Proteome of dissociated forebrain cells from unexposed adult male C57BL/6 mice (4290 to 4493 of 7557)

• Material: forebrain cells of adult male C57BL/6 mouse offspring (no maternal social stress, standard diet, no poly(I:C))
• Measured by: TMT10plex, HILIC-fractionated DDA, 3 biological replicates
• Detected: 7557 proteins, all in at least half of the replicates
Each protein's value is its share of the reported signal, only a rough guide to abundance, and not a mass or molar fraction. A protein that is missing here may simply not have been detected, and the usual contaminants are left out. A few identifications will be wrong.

gene	description	share (ppm)
Coa7	Cytochrome c oxidase assembly factor 7	33
Numbl	Numb-like protein	33
Tmcc1	Transmembrane and coiled-coil domains protein 1	33
Plxnd1	Plexin-D1	33
Pde4dip	Myomegalin	33
Q8K039	Uncharacterized protein KIAA1143 homolog	33
Lsm8	U6 snRNA-associated Sm-like protein LSm8	33
Myo1f	Myosin IF	33
Adgrg1	Adhesion G-protein coupled receptor G1	33
Reep3	Receptor expression-enhancing protein 3	33
Ppil3	Peptidyl-prolyl cis-trans isomerase-like 3	33
Rrm1	Ribonucleoside-diphosphate reductase large subunit	33
Commd9	COMM domain-containing protein 9	33
Prrt3	Proline-rich transmembrane protein 3	33
Ldlrap1	Low density lipoprotein receptor adapter protein 1	33
Iah1	Isoamyl acetate-hydrolyzing esterase 1 homolog	33
Zfyve19	Abscission/NoCut checkpoint regulator	33
Cdk13	Cyclin-dependent kinase 13	33
Ctsc	Dipeptidyl peptidase 1	33
Fam234b	Protein FAM234B	33
Chil3	Chitinase-like protein 3	33
Amer2	APC membrane recruitment protein 2	33
Cimip2b	Ciliary microtubule inner protein 2B	33
Syngap1	Ras/Rap GTPase-activating protein SynGAP	33
Camk1	Calcium/calmodulin-dependent protein kinase type 1	33
Tor1b	Torsin-1B	33
Fbxo7	F-box only protein 7	33
Mcm3	DNA replication licensing factor MCM3	33
Tex264	Testis-expressed protein 264 homolog	33
Tekt1	Tektin-1	33
Snx30	Sorting nexin-30	33
Dynlrb2	Dynein light chain roadblock-type 2	33
Akt1s1	Proline-rich AKT1 substrate 1	33
Hikeshi	Protein Hikeshi	33
Sfswap	Splicing factor, suppressor of white-apricot homolog	33
Gna12	Guanine nucleotide-binding protein subunit alpha-12	33
B3gat3	Galactosylgalactosylxylosylprotein 3-beta-glucuronosyltransferase 3	33
Cyp4f14	Leukotriene-B4 omega-hydroxylase 3	33
Sacs	Sacsin	33
Pde12	2',5'-phosphodiesterase 12	33
Ccny	Cyclin-Y	33
Cdk16	Cyclin-dependent kinase 16	33
Arhgap44	Rho GTPase-activating protein 44	33
Tchp	Trichoplein keratin filament-binding protein	33
Bbs7	BBSome complex member BBS7	32
Mgll	Monoglyceride lipase	32
Inpp5b	Type II inositol 1,4,5-trisphosphate 5-phosphatase	32
Cdc27	Cell division cycle protein 27 homolog	32
Tbk1	Serine/threonine-protein kinase TBK1	32
Bmx	Cytoplasmic tyrosine-protein kinase BMX	32
Ak8	Adenylate kinase 8	32
Slc22a8	Organic anion transporter 3	32
Amot	Angiomotin	32
Arfgef3	Brefeldin A-inhibited guanine nucleotide-exchange protein 3	32
Pdlim2	PDZ and LIM domain protein 2	32
Sts	Steryl-sulfatase	32
Ppp1r12b	Protein phosphatase 1 regulatory subunit 12B	32
Smcr8	Guanine nucleotide exchange protein SMCR8	32
Slc12a6		32
Ythdf2	YTH domain-containing family protein 2	32
Atcay	Caytaxin	32
Rb1cc1	RB1-inducible coiled-coil protein 1	32
Dnajc24	DnaJ homolog subfamily C member 24	32
Plcd4	1-phosphatidylinositol 4,5-bisphosphate phosphodiesterase delta-4	32
Uvrag	UV radiation resistance-associated protein	32
Fhl3	Four and a half LIM domains protein 3	32
Arhgap29	Rho GTPase-activating protein 29	32
Ddx27	Probable ATP-dependent RNA helicase DDX27	32
Pef1	Peflin	32
Nme9	Thioredoxin domain-containing protein 6	32
D17h6s53e	Uncharacterized protein C6orf47 homolog	32
Sox10	Transcription factor SOX-10	32
Dnajc1	DnaJ homolog subfamily C member 1	32
Adap2	Arf-GAP with dual PH domain-containing protein 2	32
Hdac5	Histone deacetylase 5	32
Plekhb1	Pleckstrin homology domain-containing family B member 1	32
Zfyve16	Zinc finger FYVE domain-containing protein 16	32
Snrnp27	U4/U6.U5 small nuclear ribonucleoprotein 27 kDa protein	32
Mrps2	Small ribosomal subunit protein uS2m	32
Fyn	Tyrosine-protein kinase Fyn	32
Nisch	Nischarin	32
Aup1	Lipid droplet-regulating VLDL assembly factor AUP1	32
Myorg	Myogenesis-regulating glycosidase	32
Lamp5	Lysosome-associated membrane glycoprotein 5	32
Fhip2a	FHF complex subunit HOOK interacting protein 2A	32
Creb1	Cyclic AMP-responsive element-binding protein 1	32
Rab2b	Ras-related protein Rab-2B	32
Wdr45	WD repeat domain phosphoinositide-interacting protein 4	32
Rbks	Ribokinase	32
Ndufa4l2	NADH dehydrogenase [ubiquinone] 1 alpha subcomplex subunit 4-like 2	32
ODAD3	Outer dynein arm-docking complex subunit 3	32
Tubg1/Tubg2	Tubulin gamma-1 chain	32
Ceacam1/Ceacam2	Cell adhesion molecule CEACAM1	32
Mocs1	Molybdenum cofactor biosynthesis protein 1	32
Tax1bp3	Tax1-binding protein 3	31
Mrpl46	Large ribosomal subunit protein mL46	31
Tmem260	Protein O-mannosyl-transferase TMEM260	31
Uprt	Uracil phosphoribosyltransferase homolog	31
Tigar	Fructose-2,6-bisphosphatase TIGAR	31
Pgghg	Protein-glucosylgalactosylhydroxylysine glucosidase	31
Shroom1	Protein Shroom1	31
Mapk14	Mitogen-activated protein kinase 14	31
Spag7	Sperm-associated antigen 7	31
Mapk10	Mitogen-activated protein kinase 10	31
Specc1l	Cytospin-A	31
Sgsm1	Small G protein signaling modulator 1	31
Ttc5	Tetratricopeptide repeat protein 5	31
Lhpp	Phospholysine phosphohistidine inorganic pyrophosphate phosphatase	31
Dennd10	DENN domain-containing protein 10	31
Stard13	StAR-related lipid transfer protein 13	31
Fez1	Fasciculation and elongation protein zeta-1	31
Unk	RING finger protein unkempt homolog	31
Golga7	Golgin subfamily A member 7	31
Gtf3c2	General transcription factor 3C polypeptide 2	31
Accs	1-aminocyclopropane-1-carboxylate synthase-like protein 1	31
Rapgef1	CRK SH3-binding GNRP	31
Slc13a4	Solute carrier family 13 (sodium/sulfate symporters), member 4	31
Mfsd4a	Major facilitator superfamily domain-containing protein 4A	31
Eloc	Elongin-C	31
Lyst	Lysosomal-trafficking regulator	31
Ccdc124	Coiled-coil domain-containing protein 124	31
Mrpl17	Large ribosomal subunit protein bL17m	31
Ppm1l	Protein phosphatase 1L	31
Polr3a	DNA-directed RNA polymerase	31
Nacc2	Nucleus accumbens-associated protein 2	31
Dnase2	Deoxyribonuclease-2-alpha	31
Lgmn	Legumain	31
Polr2h	DNA-directed RNA polymerases I, II, and III subunit RPABC3	31
Prkra	Interferon-inducible double-stranded RNA-dependent protein kinase activator A	31
Zer1	Protein zer-1 homolog	31
Pm20d1	N-fatty-acyl-amino acid synthase/hydrolase PM20D1	31
Slc7a11	Cystine/glutamate transporter	31
Amfr	E3 ubiquitin-protein ligase AMFR	31
Steap3	Metalloreductase STEAP3	31
Xrcc1	DNA repair protein XRCC1	31
Limk2	LIM domain kinase 2	31
Slain2	SLAIN motif-containing protein 2	31
Nsrp1	Nuclear speckle splicing regulatory protein 1	31
Slc7a14	Solute carrier family 7 member 14	31
Q9CWU4	UPF0690 protein C1orf52 homolog	31
Nhlrc3	NHL repeat-containing protein 3	31
Spen	Msx2-interacting protein	31
Dpcd	Protein DPCD	31
Tmem63b	Mechanosensitive cation channel TMEM63B	31
Gulp1	PTB domain-containing engulfment adapter protein 1	31
Ndufb6	NADH dehydrogenase [ubiquinone] 1 beta subcomplex subunit 6	31
Nup35	Nucleoporin NUP35	31
Sowahc	Ankyrin repeat domain-containing protein SOWAHC	31
Ptgfrn	Prostaglandin F2 receptor negative regulator	31
Adipoq	Adiponectin	31
Tle4	Transducin-like enhancer protein 4	31
Ubl4a	Ubiquitin-like protein 4A	31
Selenot	Thioredoxin reductase-like selenoprotein T	31
Dus2	tRNA-dihydrouridine(20) synthase [NAD(P)+]-like	31
Kif1c	Kinesin-like protein KIF1C	30
Rfc1	Replication factor C subunit 1	30
Cutc	Copper homeostasis protein cutC homolog	30
Rab9a	Ras-related protein Rab-9A	30
Rap1gap2	Rap1 GTPase-activating protein 2	30
Map4k5	Mitogen-activated protein kinase kinase kinase kinase 5	30
Fau	Ubiquitin-like FUBI-ribosomal protein eS30 fusion protein	30
Oxnad1	Oxidoreductase NAD-binding domain-containing protein 1	30
Anxa8	Annexin A8	30
Exoc6	Exocyst complex component 6	30
Mix23	Protein MIX23	30
Hscb	Iron-sulfur cluster co-chaperone protein HscB	30
Lmf1	Lipase maturation factor 1	30
Pomgnt2	Protein O-linked-mannose beta-1,4-N-acetylglucosaminyltransferase 2	30
Dnali1	Axonemal dynein light intermediate polypeptide 1	30
Ndufaf3	NADH dehydrogenase [ubiquinone] 1 alpha subcomplex assembly factor 3	30
Nudt14	Uridine diphosphate glucose pyrophosphatase NUDT14	30
Phf14	PHD finger protein 14	30
Slc44a2	Choline transporter-like protein 2	30
Mtnd4	NADH-ubiquinone oxidoreductase chain 4	30
Spire1	Protein spire homolog 1	30
Bcar3	Breast cancer anti-estrogen resistance protein 3 homolog	30
Gprc5b	G-protein coupled receptor family C group 5 member B	30
Elp4	Elongator complex protein 4	30
Tmco1	Calcium load-activated calcium channel	30
Dazap1	DAZ-associated protein 1	30
Casd1	N-acetylneuraminate (7)9-O-acetyltransferase	30
Ppic	Peptidyl-prolyl cis-trans isomerase C	30
Hap1	Huntingtin-associated protein 1	30
Pin4	Peptidyl-prolyl cis-trans isomerase NIMA-interacting 4	30
Dym	Dymeclin	30
Slc38a2	Sodium-coupled neutral amino acid symporter 2	30
Camsap1	Calmodulin-regulated spectrin-associated protein 1	30
Vcam1	Vascular cell adhesion protein 1	30
Rpl38	Large ribosomal subunit protein eL38	30
Emp2	Epithelial membrane protein 2	30
Ttc39b	Tetratricopeptide repeat protein 39B	30
Smarcad1	SWI/SNF-related matrix-associated actin-dependent regulator of chromatin subfamily A containing DEAD/H box 1	30
Ankmy2	Ankyrin repeat and MYND domain-containing protein 2	30
Pars2	Probable proline--tRNA ligase, mitochondrial	30
Rngtt	mRNA-capping enzyme	30
Tasor	Protein TASOR	30
Camsap3	Calmodulin-regulated spectrin-associated protein 3	30
Ndel1	Nuclear distribution protein nudE-like 1	30
Frmd8	FERM domain-containing protein 8	30
Med8	Mediator of RNA polymerase II transcription subunit 8	30
Sh3bp4	SH3 domain-binding protein 4	30
Atp6v1g1	V-type proton ATPase subunit G 1	30
Rbx1	E3 ubiquitin-protein ligase RBX1	30
Mcrip1	Mapk-regulated corepressor-interacting protein 1	30